## Proteins of whole rat lenses cultured at 35.0 °C

Whole lenses from rats were kept in culture at 35.0 °C, treated here as the normal lens temperature. This is the reference condition in a study asking whether slightly warmer conditions promote changes linked to nuclear cataract. Because the lens is built mostly of fibre cells packed with structural proteins, a few protein families account for most of its content.

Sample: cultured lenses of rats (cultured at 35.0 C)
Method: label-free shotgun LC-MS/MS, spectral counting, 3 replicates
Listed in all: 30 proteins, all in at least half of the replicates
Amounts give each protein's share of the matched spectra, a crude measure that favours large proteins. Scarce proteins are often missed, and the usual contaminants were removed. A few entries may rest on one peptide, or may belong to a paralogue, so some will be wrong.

Gene	Protein	Abundance (%)	Detected in
Cryaa	Alpha-crystallin A chain	13	3/3
Crygb	Gamma-crystallin B	9.9	3/3
Crygd	Gamma-crystallin D	8.8	3/3
Cryga	Gamma-crystallin A	8.4	3/3
Crybb1	Beta-crystallin B1	7.9	3/3
Crygc	Gamma-crystallin C	7.7	3/3
Crybb3	Beta-crystallin B3	6.6	3/3
Crygf	Gamma-crystallin F	6	2/3
Cryge	Gamma-crystallin E	5.7	2/3
Crybb2	Beta-crystallin B2	5.1	3/3
Cryba1	Beta-crystallin A3	3.6	3/3
Cryab	Alpha-crystallin B chain	3.3	3/3
Cryba4	Beta-crystallin A4	2.6	3/3
Crygs	Gamma-crystallin S	1.5	2/3
Grifin	Grifin	0.98	3/3
Crygn	Gamma-crystallin N	0.73	2/3
Fabp5	Fatty acid-binding protein 5	0.64	2/3
Actg1	Actin, cytoplasmic 2	0.49	2/3
Bfsp1	Filensin	0.48	2/3
Ppia	Peptidyl-prolyl cis-trans isomerase A	0.23	2/3
Vim	Vimentin	0.2	2/3
Bfsp2	Phakinin	0.17	2/3
Gfap	Glial fibrillary acidic protein	0.12	2/3
Pgk1	Phosphoglycerate kinase 1	0.075	2/3
S100a4	Protein S100-A4	0.075	2/3
Rock2	Rho-associated protein kinase 2	0.061	2/3
Myo18a	Unconventional myosin-XVIIIa	0.061	2/3
Akr1b1	Aldo-keto reductase family 1 member B1	0.061	2/3
Eef1a1	Elongation factor 1-alpha 1	0.061	2/3
Mitd1	MIT domain-containing protein 1	0.061	2/3

Alpha-, beta- and gamma-crystallins fill the top of the list, as expected for a tissue whose transparency depends on densely packed soluble crystallins. Lens-specific proteins follow them, including grifin and the beaded-filament components filensin and phakinin, together with vimentin. Values are each protein's share of the spectra counted in the sample, not absolute amounts. Low-ranked entries may rest on single peptide matches.